Title: Rattus norvegicus Small glutamine-rich tetratricopeptide repeat-containing protein beta (Sgtb) [Q80W98]

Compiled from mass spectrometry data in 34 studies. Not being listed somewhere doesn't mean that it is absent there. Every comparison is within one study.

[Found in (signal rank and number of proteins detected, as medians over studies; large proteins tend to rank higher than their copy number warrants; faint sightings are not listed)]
medial prefrontal cortex; no. 770 of 4500 (1 study)
cerebral cortex; no. 840 of 3900 (1 study)
lateral septum; no. 940 of 3800 (1 study)
INS-1 cells; no. 1200 of 5000 (1 study)
cerebellar white matter; no. 1500 of 4900 (1 study)
INS-1 832/13 cells; no. 1400 of 3200 (1 study)
neocortex; no. 1400 of 3300 (1 study)
spinal cord; no. 1900 of 5500 (4 studies, 1200 to 2900)
visual cortex; no. 1100 of 1900 (1 study)
brain; no. 1500 of 3100 (6 studies, 1000 to 1700)
spinal dorsal horn; no. 1100 of 1700 (1 study)
hippocampus; no. 1900 of 4600 (8 studies, middle half 1500 to 3000)
nucleus accumbens; no. 2200 of 5900 (2 studies, 1100 to 3200)
frontal cortex; no. 2200 of 5800 (2 studies, 1700 to 2700)
cerebellum molecular layer; no. 2100 of 5100 (1 study)
cortical neurons; no. 2300 of 4700 (1 study)
trigeminal ganglion; no. 2500 of 4800 (1 study)
medial amygdala; no. 2700 of 4500 (1 study)
neurointermediate lobe of pituitary; no. 3600 of 7400 (2 studies, 3500 to 3600)
INS-1E cells; no. 6400 of 10000 (1 study)

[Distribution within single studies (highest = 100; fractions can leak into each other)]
fractions of INS-1E cells: cytoplasm 100, whole 26, membranes 4, nucleus 2

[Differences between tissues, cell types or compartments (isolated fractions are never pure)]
cytoplasm vs total lysate, in Rattus norvegicus INS-1E cells: 2.4-fold higher (n=3)
liver vs brain, in Rattus norvegicus: quantified only in brain (n=8, technical repeats)